== GNA13, G protein subunit alpha 13, Equus caballus ==

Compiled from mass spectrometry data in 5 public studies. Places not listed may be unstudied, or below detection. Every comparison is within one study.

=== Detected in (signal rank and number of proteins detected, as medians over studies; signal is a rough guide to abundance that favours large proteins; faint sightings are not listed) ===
- articular cartilage	#200 of 3000 (1 study)
- myofibroblasts	#870 of 3200 (1 study)
- superficial digital flexor tendon	#1500 of 4600 (1 study)
- common digital extensor tendon	#1600 of 3800 (1 study)
- deep digital flexor tendon	#1600 of 3900 (1 study)
- endometrium	#1300 of 2000 (1 study)
- left atrium	#1700 of 2500 (1 study)